Cer 18:1;O2/20:5

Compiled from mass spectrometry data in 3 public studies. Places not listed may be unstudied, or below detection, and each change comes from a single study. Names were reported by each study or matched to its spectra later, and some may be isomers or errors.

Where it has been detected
- T3M4 cells (Homo sapiens) — 1 study
- liver (Mus musculus) — 1 study
- liver tumor (Mus musculus) — 1 study

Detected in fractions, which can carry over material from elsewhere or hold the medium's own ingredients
- SH-SY5Y cells, endolysosomes (Homo sapiens) — 1 study